Title: Arabidopsis thaliana RPP2A (Large ribosomal subunit protein P2z)

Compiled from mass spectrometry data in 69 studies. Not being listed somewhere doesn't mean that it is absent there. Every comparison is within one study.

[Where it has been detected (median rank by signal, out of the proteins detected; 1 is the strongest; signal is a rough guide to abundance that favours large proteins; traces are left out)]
mature pollen; rank 94 of 3700 (1 study)
cell suspension culture; rank 250 of 4800 (1 study)
shoot; rank 330 of 4100 (6 studies, 140 to 2200)
cultured cells; rank 320 of 3500 (3 studies, 150 to 680)
seed; rank 370 of 4600 (2 studies, 350 to 400)
rosette; rank 410 of 3100 (4 studies, 97 to 1100)
root; rank 530 of 4800 (7 studies, 120 to 3600)
seedling; rank 520 of 3800 (18 studies, middle half 300 to 1200)
dry seed; rank 540 of 2800 (1 study)
leaf; rank 520 of 2600 (13 studies, middle half 340 to 790)
whole plant; rank 790 of 4600 (5 studies, 290 to 7000)
leaf epidermis; rank 1200 of 3700 (1 study)
leaf epidermis (Arabidopsis thaliana with Fusarium graminearum); rank 1200 of 3600 (1 study)
seedling (Arabidopsis thaliana with Actinacidiphila cocklensis); rank 1100 of 2400 (1 study)
seedling (Arabidopsis thaliana with Actinacidiphila bryophytorum); rank 1200 of 2400 (1 study)

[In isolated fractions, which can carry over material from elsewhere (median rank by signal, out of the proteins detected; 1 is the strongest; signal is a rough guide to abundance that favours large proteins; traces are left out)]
seedling, heat-stable proteome; rank 13 of 650 (1 study)
germinating seed, heat-stable proteome; rank 34 of 490 (1 study)
cell suspension culture, soluble fraction; rank 190 of 6000 (1 study)
leaf, membranes; rank 150 of 2000 (2 studies, 68 to 230)
hypocotyl, membranes; rank 130 of 910 (1 study)
chloroplasts; rank 490 of 3700 (1 study)
inflorescence, nuclei-enriched extract; rank 480 of 3200 (1 study)
leaf, cell wall; rank 420 of 2300 (1 study)
shoot, thylakoids; rank 520 of 2600 (1 study)
hypocotyl, cytosol; rank 630 of 2900 (1 study)
root, plasma membrane; rank 840 of 4800 (1 study)

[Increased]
leaves of 28-day-old Arabidopsis thaliana plants; pNHP1 line vs wild type: 1.6x (n=3)
roots of Arabidopsis thaliana seedlings; 48 h phosphate resupply vs continued phosphate starvation: 1.6x (n=4)
apoplastic cell wall-associated proteins extracted with CaCl2 from rosettes of Arabidopsis thaliana accession Col-0; cold acclimation vs non-acclimated: 3.3x (n=4)
rof1 rof2 double mutant Arabidopsis thaliana seedlings vs wild-type Arabidopsis thaliana seedlings; rof1 rof2 double mutant vs wild type, both at 22 °C: 1.9x (n=3)
rof1 rof2 double mutant Arabidopsis thaliana seedlings vs wild-type Arabidopsis thaliana seedlings; rof1 rof2 double mutant vs wild type, both after heat acclimation at 37 °C: 2.5x (n=3)
shoots of Arabidopsis thaliana seedlings; 48 h phosphate resupply vs continued phosphate starvation: 2.7x (n=4)
Arabidopsis thaliana plants; carbon starvation vs control with carbon, in atg5 knockout: 1.7x (n=4)
Arabidopsis thaliana plants; carbon starvation vs control with carbon, in atg7 knockout: 1.6x (n=4)
Arabidopsis thaliana plants; carbon starvation vs control with carbon, in atg8 nine-gene mutant: 1.5x (n=4)

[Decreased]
seeds of Arabidopsis thaliana Col-0; 26 h vs 6 h after imbibition: 1.9x (n=3)
seeds of Arabidopsis thaliana Col-0; 72 h vs 48 h after imbibition: 1.5x (n=3)
whole Arabidopsis thaliana plants; var1-1 mutant vs wild type, under cold stress at 12 °C: 1.6x (n=3)
Arabidopsis thaliana plants; nitrogen starvation vs control with nitrogen, in atg5 knockout: 1.5x (n=4)

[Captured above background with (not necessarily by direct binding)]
anti-GFP pull-downs from nuclear extracts of induced inflorescences of Arabidopsis thaliana pSPL:SPL-GFP pAP1:AP1-GR ap1 cal plants at 9 days after induction vs nuclear extracts of induced inflorescences of Arabidopsis thaliana pSPL:SPL-GFP pAP1:AP1-GR ap1 cal plants at 9 days after induction; SPL-GFP anti-GFP pull-down vs input: 6.6x (n=4)
immunoprecipitates from total extracts of Arabidopsis thaliana seedlings; RPL18 pull-down vs Col-0 control: quantified only in RPL18 IP (n=2)
immunoprecipitates from mitochondria-enriched fractions of Arabidopsis thaliana seedlings; RPL18 pull-down vs Col-0 control: quantified only in RPL18 IP (n=2)

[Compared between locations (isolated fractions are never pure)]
Arabidopsis thaliana; purified trichomes vs trichome-depleted leaf: 2.7x lower (n=4)